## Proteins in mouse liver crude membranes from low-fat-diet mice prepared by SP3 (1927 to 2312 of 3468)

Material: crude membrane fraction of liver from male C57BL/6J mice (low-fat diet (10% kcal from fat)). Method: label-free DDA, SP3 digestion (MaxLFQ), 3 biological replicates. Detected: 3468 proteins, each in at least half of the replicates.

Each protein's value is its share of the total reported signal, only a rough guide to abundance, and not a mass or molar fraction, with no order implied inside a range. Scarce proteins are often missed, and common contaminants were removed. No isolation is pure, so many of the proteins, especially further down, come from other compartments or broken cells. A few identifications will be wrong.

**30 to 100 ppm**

| gene | description | annotated in |
| --- | --- | --- |
| Abcc4 | ATP-binding cassette sub-family C member 4 | basolateral cell membrane and apical cell membrane |
| Abcf1 | ATP-binding cassette sub-family F member 1 | cytoplasm and nucleus |
| Acot3 | Acyl-coenzyme A thioesterase 3 | peroxisome |
| Acot7 | Cytosolic acyl coenzyme A thioester hydrolase | cytoplasm and cytosol |
| Adck1 | AarF domain-containing protein kinase 1 | mitochondrion |
| Afmid | Kynurenine formamidase | cytoplasm and cytosol |
| Akr1b8 | Aldose reductase-related protein 2 | cytoplasm |
| Alas1 | 5-aminolevulinate synthase, non-specific, mitochondrial | mitochondrion |
| Alg5 | Dolichyl-phosphate beta-glucosyltransferase | endoplasmic reticulum |
| Ambp | Protein AMBP | secreted and endoplasmic reticulum |
| Amfr | E3 ubiquitin-protein ligase AMFR | endoplasmic reticulum |
| Anxa1 | Annexin A1 | nucleus and cytoplasm |
| Arhgef12 | Rho guanine nucleotide exchange factor 12 | cytoplasm and membrane |
| Armc1 | Armadillo repeat-containing protein 1 | cytoplasm and mitochondrion |
| Atg3 | Ubiquitin-like-conjugating enzyme ATG3 | cytoplasm |
| Atp6v1h | V-type proton ATPase subunit H | cytoplasmic vesicle and clathrin-coated vesicle membrane |
| Aup1 | Lipid droplet-regulating VLDL assembly factor AUP1 | endoplasmic reticulum and lipid droplet |
| Bet1 | BET1 homolog | endoplasmic reticulum and Golgi |
| Birc6 | Dual E2 ubiquitin-conjugating enzyme/E3 ubiquitin-protein ligase BIRC6 | Golgi and endosome |
| Bola1 | BolA-like protein 1 | mitochondrion |
| Bola3 | BolA-like protein 3 | mitochondrion |
| Brcc3 | Lys-63-specific deubiquitinase BRCC36 | nucleus and cytoplasm |
| Cacybp | Calcyclin-binding protein | nucleus and cytoplasm |
| Cadm1 | Cell adhesion molecule 1 | cell membrane and synaptic cell membrane |
| Capn2 | Calpain-2 catalytic subunit | cytoplasm and cell membrane |
| Capns1 | Calpain small subunit 1 | cytoplasm and cell membrane |
| Casp3 | Caspase-3 | cytoplasm |
| Cavin1 | Caveolae-associated protein 1 | membrane and caveola |
| Cd302 | CD302 antigen | membrane and cell projection |
| Cd38 | ADP-ribosyl cyclase/cyclic ADP-ribose hydrolase 1 | membrane |
| Cdc37 | Hsp90 co-chaperone Cdc37 | cytoplasm |
| Cdk5rap3 | CDK5 regulatory subunit-associated protein 3 | endoplasmic reticulum and cytoplasm |
| Cdo1 | Cysteine dioxygenase type 1 |  |
| Cdv3 | Protein CDV3 | cytoplasm |
| Cela1 | Chymotrypsin-like elastase family member 1 | secreted |
| Chkb | Choline/ethanolamine kinase |  |
| Chpt1 | Cholinephosphotransferase 1 | Golgi |
| Ckap5 | Cytoskeleton-associated protein 5 | cytoplasm and cytoskeleton |
| Cldn3 | Claudin-3 | cell junction and tight junction |
| Clint1 | Clathrin interactor 1 | cytoplasm and perinuclear region |
| Cobll1 | Cordon-bleu protein-like 1 |  |
| Copg2 | Coatomer subunit gamma-2 | cytoplasm and cytosol |
| Cops2 | COP9 signalosome complex subunit 2 | cytoplasm and nucleus |
| Cpne1 | Copine-1 | nucleus and cytoplasm |
| Cr1l | Complement component receptor 1-like protein | membrane |
| Cryab | Alpha-crystallin B chain | cytoplasm and cytosol |
| Cryl1 | Lambda-crystallin homolog | cytoplasm |
| Csde1 | Cold shock domain-containing protein E1 | cytoplasm and stress granule |
| Ctsc | Dipeptidyl peptidase 1 | lysosome |
| Cutc | Copper homeostasis protein cutC homolog | cytoplasm and nucleus |
| Cyp4b1 | Cytochrome P450 4B1 | endoplasmic reticulum and microsome membrane |
| Dcaf11 | DDB1- and CUL4-associated factor 11 |  |
| Dcps | m7GpppX diphosphatase | cytoplasm and nucleus |
| Dctn2 | Dynactin subunit 2 | cytoplasm and cytoskeleton |
| Ddrgk1 | DDRGK domain-containing protein 1 | endoplasmic reticulum |
| Ddx17 | Probable ATP-dependent RNA helicase DDX17 | nucleus and nucleolus |
| Denr | Density-regulated protein | cytoplasm |
| Dhrs3 | Short-chain dehydrogenase/reductase 3 | membrane |
| Dhx15 | ATP-dependent RNA helicase DHX15 | nucleus and nucleolus |
| Dkc1 | H/ACA ribonucleoprotein complex subunit DKC1 | nucleus and nucleolus |
| Dnajb4 | DnaJ homolog subfamily B member 4 | cytoplasm and cell membrane |
| Dnm1l | Dynamin-1-like protein | cytoplasm and cytosol |
| Dnph1 | 5-hydroxymethyl-dUMP N-hydrolase | cytoplasm and nucleus |
| Dpm1 | Dolichol-phosphate mannosyltransferase subunit 1 | endoplasmic reticulum |
| Dpp7 | Dipeptidyl peptidase 2 | lysosome and cytoplasmic vesicle |
| Dsp | Desmoplakin | cell junction and desmosome |
| Eef1e1 | Eukaryotic translation elongation factor 1 epsilon-1 | cytoplasm and nucleus |
| Eefsec | Selenocysteine-specific elongation factor | cytoplasm and nucleus |
| Epb41l2 | Band 4.1-like protein 2 | cytoplasm and cytoskeleton |
| Eps8l2 | Epidermal growth factor receptor kinase substrate 8-like protein 2 | cytoplasm and cell projection |
| Ero1b | ERO1-like protein beta | endoplasmic reticulum |
| Faf2 | FAS-associated factor 2 | cytoplasm and lipid droplet |
| Fam210a | Protein FAM210A | membrane and mitochondrion |
| Fdxr | NADPH:adrenodoxin oxidoreductase, mitochondrial | mitochondrion |
| Fkbp5 | Peptidyl-prolyl cis-trans isomerase FKBP5 | cytoplasm and nucleus |
| Flot1 | Flotillin-1 | cell membrane and endosome |
| Flot2 | Flotillin-2 | cell membrane and membrane |
| Fmo2 | Dimethylaniline monooxygenase [N-oxide-forming] 2 | microsome membrane and endoplasmic reticulum |
| Fth1 | Ferritin heavy chain | cytoplasm and cytoplasmic vesicle |
| Gch1 | GTP cyclohydrolase 1 | cytoplasm and nucleus |
| Gcn1 | Stalled ribosome sensor GCN1 | cytoplasm |
| Gmps | GMP synthase [glutamine-hydrolyzing] | cytoplasm and cytosol |
| Gnpda1 | Glucosamine-6-phosphate deaminase 1 | cytoplasm |
| Grn | Progranulin | secreted and lysosome |
| Gyg1 | Glycogenin-1 | cytoplasm and nucleus |
| Hnrnpa0 | Heterogeneous nuclear ribonucleoprotein A0 | nucleus |
| Hp1bp3 | Heterochromatin protein 1-binding protein 3 | nucleus and chromosome |
| Hpcal1 | Hippocalcin-like protein 1 | membrane |
| Htatip2 | Protein HTATIP2 | cytoplasm |
| Icam1 | Intercellular adhesion molecule 1 | membrane |
| Ighg2b | Immunoglobulin heavy constant gamma 2B | cell membrane and secreted |
| Ilf3 | Interleukin enhancer-binding factor 3 | nucleus and nucleolus |
| Impdh2 | Inosine-5'-monophosphate dehydrogenase 2 | cytoplasm and nucleus |
| Itgal | Integrin alpha-L | cell membrane |
| Itih1 | Inter-alpha-trypsin inhibitor heavy chain H1 | secreted |
| Jagn1 | Protein jagunal homolog 1 | endoplasmic reticulum |
| Lclat1 | Lysocardiolipin acyltransferase 1 | endoplasmic reticulum |
| Ldah | Lipid droplet-associated hydrolase | lipid droplet and endoplasmic reticulum |
| Ldlr | Low-density lipoprotein receptor | cell membrane and membrane |
| Lmf2 | Lipase maturation factor 2 | endoplasmic reticulum |
| Lpgat1 | Acyl-CoA:lysophosphatidylglycerol acyltransferase 1 | endoplasmic reticulum |
| Lrpap1 | Alpha-2-macroglobulin receptor-associated protein | rough endoplasmic reticulum lumen and endoplasmic reticulum |
| Lsm8 | U6 snRNA-associated Sm-like protein LSm8 | nucleus |
| Lsr | Lipolysis-stimulated lipoprotein receptor | cell membrane and cell junction |
| Lum | Lumican | secreted and extracellular space |
| Lyrm4 | LYR motif-containing protein 4 | mitochondrion and nucleus |
| Maip1 | m-AAA protease-interacting protein 1, mitochondrial | mitochondrion |
| Man1a1 | Mannosyl-oligosaccharide 1,2-alpha-mannosidase IA | Golgi |
| Map2k1 | Dual specificity mitogen-activated protein kinase kinase 1 | cytoplasm and cytoskeleton |
| Map2k2 | Dual specificity mitogen-activated protein kinase kinase 2 | cytoplasm and membrane |
| Mapre1 | Microtubule-associated protein RP/EB family member 1 | cytoplasm and cytoskeleton |
| Mbl1 | Mannose-binding protein A | secreted |
| Mcur1 | Mitochondrial calcium uniporter regulator 1 | mitochondrion |
| Metap2 | Methionine aminopeptidase 2 | cytoplasm |
| Mfn2 | Mitofusin-2 | mitochondrion |
| Micos13 | MICOS complex subunit MIC13 | mitochondrion |
| Mov10 | Putative helicase MOV-10 | cytoplasm and p-body |
| Mrpl1 | Large ribosomal subunit protein uL1m | mitochondrion |
| Mrpl13 | Large ribosomal subunit protein uL13m | mitochondrion |
| Mrpl14 | Large ribosomal subunit protein uL14m | mitochondrion |
| Mrpl3 | Large ribosomal subunit protein uL3m | mitochondrion |
| Mrpl33 | Large ribosomal subunit protein bL33m | mitochondrion |
| Mrpl45 | Large ribosomal subunit protein mL45 | mitochondrion |
| Mrpl47 | Large ribosomal subunit protein uL29m | mitochondrion |
| Mrpl55 | Large ribosomal subunit protein mL55 | mitochondrion |
| Mrpl57 | Large ribosomal subunit protein mL63 | mitochondrion |
| Mrpl58 | Large ribosomal subunit protein mL62 | mitochondrion |
| Mrps10 | Small ribosomal subunit protein uS10m | mitochondrion |
| Mrps14 | Small ribosomal subunit protein uS14m | mitochondrion |
| Mrps31 | Small ribosomal subunit protein mS31 | mitochondrion |
| Mrps33 | Small ribosomal subunit protein mS33 | mitochondrion |
| Mrps9 | Small ribosomal subunit protein uS9m | mitochondrion |
| Mtch1 | Mitochondrial carrier homolog 1 | mitochondrion |
| Mug2 | Murinoglobulin-2 | secreted |
| Myo18a | Unconventional myosin-XVIIIa | Golgi and cytoplasm |
| Naa15 | N-alpha-acetyltransferase 15, NatA auxiliary subunit | cytoplasm and nucleus |
| Nans | N-acetylneuraminate-9-phosphate synthase | cytoplasm |
| Ndufa1 | NADH dehydrogenase [ubiquinone] 1 alpha subcomplex subunit 1 | mitochondrion |
| Ndufaf2 | NADH dehydrogenase [ubiquinone] 1 alpha subcomplex assembly factor 2 | mitochondrion |
| Nectin2 | Nectin-2 | cell membrane |
| Nedd4 | E3 ubiquitin-protein ligase NEDD4 | cytoplasm and nucleus |
| Nfu1 | NFU1 iron-sulfur cluster scaffold homolog, mitochondrial | mitochondrion and cytoplasm |
| Npc1 | NPC intracellular cholesterol transporter 1 | late endosome membrane and lysosome |
| Npepps | Puromycin-sensitive aminopeptidase | cytoplasm and cytosol |
| Nploc4 | Nuclear protein localization protein 4 homolog | cytoplasm and cytosol |
| Nsf | Vesicle-fusing ATPase | cytoplasm |
| Nt5c3a | Cytosolic 5'-nucleotidase 3A | cytoplasm |
| Nudc | Nuclear migration protein nudC | cytoplasm and cytoskeleton |
| Numb | Protein numb homolog | cell membrane and endosome membrane |
| Odr4 | Protein odr-4 homolog | membrane |
| P01631 | Ig kappa chain V-II region 26-10 |  |
| Pacsin3 | Protein kinase C and casein kinase II substrate protein 3 | cytoplasm and cell membrane |
| Pafah2 | Platelet-activating factor acetylhydrolase 2, cytoplasmic | cytoplasm and membrane |
| Pam16 | Mitochondrial import inner membrane translocase subunit TIM16 | mitochondrion |
| Parva | Alpha-parvin | cell junction and focal adhesion |
| Pcbd2 | Pterin-4-alpha-carbinolamine dehydratase 2 |  |
| Pcmt1 | Protein-L-isoaspartate(D-aspartate) O-methyltransferase | cytoplasm and cytosol |
| Pdcd4 | Programmed cell death protein 4 | nucleus and cytoplasm |
| Pdk4 | [Pyruvate dehydrogenase (acetyl-transferring)] kinase isozyme 4, mitochondrial | mitochondrion |
| Pex11g | Peroxisomal membrane protein 11C | peroxisome |
| Pex3 | Peroxisomal biogenesis factor 3 | peroxisome |
| Pex5 | Peroxisomal targeting signal 1 receptor | cytoplasm and cytosol |
| Pfkm | ATP-dependent 6-phosphofructokinase, muscle type | cytoplasm and cell projection |
| Pla2g12b | Group XIIB secretory phospholipase A2-like protein | secreted |
| Plbd1 | Phospholipase B-like 1 | lysosome |
| Prkag1 | 5'-AMP-activated protein kinase subunit gamma-1 |  |
| Prkar1a | cAMP-dependent protein kinase type I-alpha regulatory subunit | cell membrane |
| Psmg1 | Proteasome assembly chaperone 1 | cytoplasm and endoplasmic reticulum |
| Ptbp3 | Polypyrimidine tract-binding protein 3 |  |
| Pym1 | Partner of Y14 and mago | cytoplasm and nucleus |
| Q8WUR0 | Protein C19orf12 homolog | mitochondrion and endoplasmic reticulum |
| Rab5b | Ras-related protein Rab-5B | cell membrane and early endosome membrane |
| Rbbp4 | Histone-binding protein RBBP4 | nucleus and chromosome |
| Rbpms | RNA-binding protein with multiple splicing | nucleus and cytoplasm |
| Rdh13 | Retinol dehydrogenase 13 | mitochondrion |
| Rhog | Rho-related GTP-binding protein RhoG | cell membrane |
| Rhot2 | Mitochondrial Rho GTPase 2 | mitochondrion |
| Rint1 | RAD50-interacting protein 1 | cytoplasm and endoplasmic reticulum |
| Ruvbl2 | RuvB-like 2 | nucleus and nucleoplasm |
| S100a13 | Protein S100-A13 | cytoplasm and secreted |
| Sarnp | SAP domain-containing ribonucleoprotein | nucleus |
| Sat2 | Thialysine N-epsilon-acetyltransferase | cytoplasm |
| Scamp3 | Secretory carrier-associated membrane protein 3 | membrane |
| Sdsl | Serine dehydratase-like |  |
| Sec11a | Signal peptidase complex catalytic subunit SEC11A | endoplasmic reticulum |
| Selenoi | Ethanolaminephosphotransferase 1 | endoplasmic reticulum |
| Selenot | Thioredoxin reductase-like selenoprotein T | endoplasmic reticulum |
| Septin4 | Septin-4 | cytoplasm and cell projection |
| Serhl | Serine hydrolase-like protein | cytoplasm and perinuclear region |
| Sf3a1 | Splicing factor 3A subunit 1 | nucleus |
| Sf3a2 | Splicing factor 3A subunit 2 | nucleus |
| Sf3b1 | Splicing factor 3B subunit 1 | nucleus |
| Sf3b2 | Splicing factor 3B subunit 2 | nucleus |
| Skic2 | Superkiller complex protein 2 | nucleus and cytoplasm |
| Slc33a1 | Acetyl-coenzyme A transporter 1 | endoplasmic reticulum |
| Slc67a1 | Solute carrier family 22 member 18 | apical cell membrane |
| Snrnp70 | U1 small nuclear ribonucleoprotein 70 kDa | nucleus and nucleoplasm |
| Snrpa1 | U2 small nuclear ribonucleoprotein A' | nucleus |
| Snrpg | Small nuclear ribonucleoprotein G | cytoplasm and cytosol |
| Snx12 | Sorting nexin-12 | membrane |
| Sorbs2 | Sorbin and SH3 domain-containing protein 2 | cytoplasm and perinuclear region |
| Sqstm1 | Sequestosome-1 | cytoplasmic vesicle and autophagosome |
| Srp14 | Signal recognition particle 14 kDa protein | cytoplasm |
| Srr | Serine racemase |  |
| Stab2 | Stabilin-2 | cytoplasm and cell membrane |
| Stard5 | StAR-related lipid transfer protein 5 |  |
| Stat3 | Signal transducer and activator of transcription 3 | cytoplasm and nucleus |
| Stx4 | Syntaxin-4 | cell membrane and cell projection |
| Sub1 | Activated RNA polymerase II transcriptional coactivator p15 | nucleus |
| Sugct | Succinyl-CoA:glutarate CoA-transferase | mitochondrion |
| Surf1 | Surfeit locus protein 1 | mitochondrion |
| Taco1 | Translational activator of cytochrome c oxidase 1 | mitochondrion |
| Tbcel | Tubulin-specific chaperone cofactor E-like protein | cytoplasm and cytoskeleton |
| Tbl2 | Transducin beta-like protein 2 |  |
| Tjp1 | Tight junction protein 1 | cell membrane and cell junction |
| Tm9sf3 | Transmembrane 9 superfamily member 3 | membrane |
| Tmpo | Lamina-associated polypeptide 2, isoforms beta/delta/epsilon/gamma | nucleus and chromosome |
| Tpk1 | Thiamine pyrophosphokinase 1 |  |
| Trabd | TraB domain-containing protein |  |
| Tsn | Translin | cytoplasm and nucleus |
| U2af1 | Splicing factor U2AF 35 kDa subunit | nucleus |
| Ubqln1 | Ubiquilin-1 | nucleus and cytoplasm |
| Uchl5 | Ubiquitin carboxyl-terminal hydrolase isozyme L5 | cytoplasm and nucleus |
| Uck1 | Uridine-cytidine kinase 1 |  |
| Ufl1 | E3 UFM1-protein ligase 1 | endoplasmic reticulum and cytoplasm |
| Usp10 | Ubiquitin carboxyl-terminal hydrolase 10 | cytoplasm and nucleus |
| Usp9x | Ubiquitin carboxyl-terminal hydrolase 9X | cytoplasm and cytosol |
| Vwa5a | von Willebrand factor A domain-containing protein 5A |  |
| Wbp2 | WW domain-binding protein 2 | cytoplasm and nucleus |
| Wdr81 | WD repeat-containing protein 81 | early endosome membrane and late endosome membrane |
| Ythdf3 | YTH domain-containing family protein 3 | cytoplasm and cytosol |

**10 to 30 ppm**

| gene | name | annotated in |
| --- | --- | --- |
| Acp5 | Tartrate-resistant acid phosphatase type 5 | lysosome |
| Acsl4 | Long-chain-fatty-acid--CoA ligase 4 | mitochondrion and peroxisome |
| Adss1 | Adenylosuccinate synthetase isozyme 1 | cytoplasm and membrane |
| Amy2a5 | Pancreatic alpha-amylase 2a5 | secreted and extracellular space |
| Ap3d1 | AP-3 complex subunit delta-1 | cytoplasm and Golgi |
| Api5 | Apoptosis inhibitor 5 | nucleus and cytoplasm |
| Apoc4 | Apolipoprotein C-IV | secreted |
| Aqp9 | Aquaporin-9 | cell membrane and basolateral cell membrane |
| Arfgap2 | ADP-ribosylation factor GTPase-activating protein 2 | cytoplasm and Golgi |
| Aspscr1 | Tether containing UBX domain for GLUT4 | endomembrane system and endoplasmic reticulum |
| Atp2b1 | Plasma membrane calcium-transporting ATPase 1 | cell membrane and basolateral cell membrane |
| Atp6v1g1 | V-type proton ATPase subunit G 1 | apical cell membrane |
| Atxn2 | Ataxin-2 | cytoplasm |
| Bub3 | Mitotic checkpoint protein BUB3 | nucleus and chromosome |
| C5 | Complement C5 | secreted and target cell membrane |
| C8g | Complement component C8 gamma chain | secreted and target cell membrane |
| Capn1 | Calpain-1 catalytic subunit | cytoplasm and cell membrane |
| Cbx3 | Chromobox protein homolog 3 | nucleus |
| Ccdc51 | Mitochondrial potassium channel | mitochondrion |
| Cd9 | CD9 antigen | cell membrane and membrane |
| Chd4 | Chromodomain-helicase-DNA-binding protein 4 | nucleus and cytoplasm |
| Chmp2a | Charged multivesicular body protein 2a | late endosome membrane and cytoplasm |
| Cisd3 | CDGSH iron-sulfur domain-containing protein 3, mitochondrial | mitochondrion |
| Col4a1 | Collagen alpha-1(IV) chain | secreted and extracellular space |
| Colgalt1 | Procollagen galactosyltransferase 1 | endoplasmic reticulum |
| Commd4 | COMM domain-containing protein 4 | cytoplasm and nucleus |
| Coro1a | Coronin-1A | cytoplasm and cytoskeleton |
| Cpped1 | Serine/threonine-protein phosphatase CPPED1 | cytoplasm |
| Ctsf | Cathepsin F | lysosome |
| Cttn | Src substrate cortactin | cytoplasm and cytoskeleton |
| Cyfip1 | Cytoplasmic FMR1-interacting protein 1 | cytoplasm and perinuclear region |
| Dbnl | Drebrin-like protein | cytoplasm and cytoskeleton |
| Dhrs11 | Dehydrogenase/reductase SDR family member 11 | secreted |
| Dhrs7b | Dehydrogenase/reductase SDR family member 7B | endoplasmic reticulum |
| Dtx3l | E3 ubiquitin-protein ligase DTX3L | cytoplasm and nucleus |
| Dync1li1 | Cytoplasmic dynein 1 light intermediate chain 1 | cytoplasm and chromosome |
| Ecpas | Proteasome adapter and scaffold protein ECM29 | endoplasmic reticulum and endosome |
| Eea1 | Early endosome antigen 1 | cytoplasm and early endosome membrane |
| Eif2b2 | Translation initiation factor eIF2B subunit beta | cytoplasm and cytosol |
| Eif4g2 | Eukaryotic translation initiation factor 4 gamma 2 |  |
| Emc3 | ER membrane protein complex subunit 3 | endoplasmic reticulum |
| Emc4 | ER membrane protein complex subunit 4 | endoplasmic reticulum |
| Emd | Emerin | nucleus |
| Ermp1 | Endoplasmic reticulum metallopeptidase 1 | endoplasmic reticulum |
| Fam234a | Protein FAM234A | membrane |
| G6pdx | Glucose-6-phosphate 1-dehydrogenase X | cytoplasm and cytosol |
| Gba1 | Lysosomal acid glucosylceramidase | lysosome |
| Glb1 | Beta-galactosidase | lysosome |
| Grsf1 | G-rich sequence factor 1 | mitochondrion |
| Gsdmd | Gasdermin-D | cytoplasm and cytosol |
| Hax1 | HCLS1-associated protein X-1 | mitochondrion and endoplasmic reticulum |
| Hdhd5 | Haloacid dehalogenase-like hydrolase domain-containing 5 |  |
| Hexb | Beta-hexosaminidase subunit beta | lysosome and cytoplasmic vesicle |
| Hnrnph1 | Heterogeneous nuclear ribonucleoprotein H | nucleus and nucleoplasm |
| Hpn | Serine protease hepsin | apical cell membrane and cell membrane |
| Htra2 | Serine protease HTRA2, mitochondrial | mitochondrion |
| Hypk | Huntingtin-interacting protein K | nucleus and cytoplasm |
| Itga5 | Integrin alpha-5 | cell membrane and cell junction |
| Itpa | Inosine triphosphate pyrophosphatase | cytoplasm |
| Kif5b | Kinesin-1 heavy chain | cytoplasm and cytoskeleton |
| Kpna3 | Importin subunit alpha-4 | cytoplasm and nucleus |
| Lamtor1 | Ragulator complex protein LAMTOR1 | lysosome and late endosome membrane |
| Lancl2 | LanC-like protein 2 | nucleus and cytoplasm |
| Larp1 | La-related protein 1 | cytoplasm and cytoplasmic granule |
| Lgals8 | Galectin-8 | cytoplasmic vesicle and cytoplasm |
| Lin7a | Protein lin-7 homolog A | cell membrane and basolateral cell membrane |
| Lpin2 | Phosphatidate phosphatase LPIN2 | nucleus and cytoplasm |
| Lrba | Lipopolysaccharide-responsive and beige-like anchor protein | cell membrane and endoplasmic reticulum |
| Lsm3 | U6 snRNA-associated Sm-like protein LSm3 | nucleus |
| Lyn | Tyrosine-protein kinase Lyn | cell membrane and nucleus |
| Map4 | Microtubule-associated protein 4 | cytoplasm and cytoskeleton |
| Mbnl1 | Muscleblind-like protein 1 | nucleus and cytoplasm |
| Mgat2 | Alpha-1,6-mannosyl-glycoprotein 2-beta-N-acetylglucosaminyltransferase | Golgi |
| Mindy1 | Ubiquitin carboxyl-terminal hydrolase MINDY-1 |  |
| Mrpl38 | Large ribosomal subunit protein mL38 | mitochondrion |
| Mrpl43 | Large ribosomal subunit protein mL43 | mitochondrion |
| Mrpl44 | Large ribosomal subunit protein mL44 | mitochondrion |
| Mrpl50 | Large ribosomal subunit protein mL50 | mitochondrion |
| Mrps18c | Small ribosomal subunit protein bS18m | mitochondrion |
| Msrb1 | Methionine-R-sulfoxide reductase B1 | cytoplasm and nucleus |
| Mtfp1 | Mitochondrial fission process protein 1 | mitochondrion |
| Myh14 | Myosin-14 |  |
| Nadsyn1 | Glutamine-dependent NAD(+) synthetase |  |
| Nags | N-acetylglutamate synthase, mitochondrial | mitochondrion |
| Napg | Gamma-soluble NSF attachment protein | membrane and Golgi |
| Ndufaf4 | NADH dehydrogenase [ubiquinone] 1 alpha subcomplex assembly factor 4 | mitochondrion and membrane |
| Nemf | Ribosome quality control complex subunit NEMF | cytoplasm and cytosol |
| Nfia | Nuclear factor 1 A-type | nucleus |
| Nln | Neurolysin, mitochondrial | mitochondrion and cytoplasm |
| Nmi | N-myc-interactor | cytoplasm and nucleus |
| Nudt2 | Bis(5'-nucleosyl)-tetraphosphatase [asymmetrical] |  |
| Nutf2 | Nuclear transport factor 2 | cytoplasm and cytosol |
| Oxsr1 | Serine/threonine-protein kinase OSR1 | cytoplasm |
| P01654 | Ig kappa chain V-III region PC 2880/PC 1229 |  |
| Pex11b | Peroxisomal membrane protein 11B | peroxisome |
| Pfas | Phosphoribosylformylglycinamidine synthase | cytoplasm |
| Plin5 | Perilipin-5 | lipid droplet and cytoplasm |
| Plxnb1 | Plexin-B1 | cell membrane |
| Plxnb2 | Plexin-B2 | cell membrane |
| Ppp2r2a | Serine/threonine-protein phosphatase 2A 55 kDa regulatory subunit B alpha isoform |  |
| Ppp5c | Serine/threonine-protein phosphatase 5 | nucleus and cytoplasm |
| Prkra | Interferon-inducible double-stranded RNA-dependent protein kinase activator A | cytoplasm and perinuclear region |
| Proc | Vitamin K-dependent protein C | secreted and Golgi |
| Ptpa | Serine/threonine-protein phosphatase 2A activator | cytoplasm and nucleus |
| QNG1 | Queuosine 5'-phosphate N-glycosylase/hydrolase |  |
| Rab21 | Ras-related protein Rab-21 | endoplasmic reticulum and Golgi |
| Rab32 | Ras-related protein Rab-32 | mitochondrion and cytoplasmic vesicle |
| Rab5a | Ras-related protein Rab-5A | cell membrane and early endosome membrane |
| Rab8a | Ras-related protein Rab-8A | cell membrane and Golgi |
| Rap2c | Ras-related protein Rap-2c | cytoplasm and recycling endosome membrane |
| Rbpms2 | RNA-binding protein with multiple splicing 2 | cytoplasm and nucleus |
| Rexo2 | Oligoribonuclease, mitochondrial | mitochondrion and cytoplasm |
| Rheb | GTP-binding protein Rheb | endomembrane system and lysosome |
| Rhot1 | Mitochondrial Rho GTPase 1 | mitochondrion |
| Rigi | Antiviral innate immune response receptor RIG-I | cytoplasm and cell projection |
| Rpl22l1 | Ribosomal protein eL22-like 1 |  |
| Rps6ka3 | Ribosomal protein S6 kinase alpha-3 | nucleus and cytoplasm |
| Sap18 | Histone deacetylase complex subunit SAP18 | nucleus and cytoplasm |
| Sec23b | Protein transport protein Sec23B | cytoplasmic vesicle and copii-coated vesicle membrane |
| Sel1l | Protein sel-1 homolog 1 | endoplasmic reticulum |
| Selenbp2 | Selenium-binding protein 2 | nucleus and cytoplasm |
| Septin10 | Septin-10 | cytoplasm and cytoskeleton |
| Serpinf2 | Alpha-2-antiplasmin | secreted |
| Serpinh1 | Serpin H1 | endoplasmic reticulum |
| Sf1 | Splicing factor 1 | nucleus |
| Sf3b5 | Splicing factor 3B subunit 5 | nucleus |
| Sh3bgrl3 | SH3 domain-binding glutamic acid-rich-like protein 3 | cytoplasm and cytosol |
| Slc25a45 | Solute carrier family 25 member 45 | mitochondrion |
| Slc38a4 | Sodium-coupled neutral amino acid transporter 4 | cell membrane and cell projection |
| Smpd2 | Sphingomyelin phosphodiesterase 2 | cell membrane |
| Snw1 | SNW domain-containing protein 1 | nucleus |
| Srl | Sarcalumenin | sarcoplasmic reticulum lumen and sarcoplasmic reticulum membrane |
| St3gal5 | Lactosylceramide alpha-2,3-sialyltransferase | Golgi |
| Stau1 | Double-stranded RNA-binding protein Staufen homolog 1 | cytoplasm and rough endoplasmic reticulum |
| Sugt1 | Protein SGT1 homolog | cytoplasm and nucleus |
| Sult1b1 | Sulfotransferase 1B1 | cytoplasm |
| Tbc1d15 | TBC1 domain family member 15 | cytoplasm |
| Tbrg4 | FAST kinase domain-containing protein 4 | mitochondrion |
| Tcf25 | Ribosome quality control complex subunit TCF25 | nucleus and cytoplasm |
| Tfr2 | Transferrin receptor protein 2 | cell membrane and cytoplasm |
| Timm8b | Mitochondrial import inner membrane translocase subunit Tim8 B | mitochondrion |
| Tln2 | Talin-2 | cytoplasm and cell junction |
| Tns1 | Tensin-1 | cell surface and cell junction |
| Tra2b | Transformer-2 protein homolog beta | nucleus |
| Tspan9 | Tetraspanin-9 | membrane |
| Uba5 | Ubiquitin-like modifier-activating enzyme 5 | cytoplasm and nucleus |
| Uba52 | Ubiquitin-ribosomal protein eL40 fusion protein | cytoplasm and nucleus |
| Ube2k | Ubiquitin-conjugating enzyme E2 K | cytoplasm |
| Ube4b | Ubiquitin conjugation factor E4 B | cytoplasm and nucleus |
| Ubr4 | E3 ubiquitin-protein ligase UBR4 | cytoplasm and cytoskeleton |
| Urad | 2-oxo-4-hydroxy-4-carboxy-5-ureidoimidazoline decarboxylase | peroxisome |
| Vkorc1l1 | Vitamin K epoxide reductase complex subunit 1-like protein 1 | endoplasmic reticulum |
| Vmp1 | Vacuole membrane protein 1 | endoplasmic reticulum and cell membrane |
| Vps36 | Vacuolar protein-sorting-associated protein 36 | cytoplasm and endosome |
| Vps4b | Vacuolar protein sorting-associated protein 4B | late endosome membrane |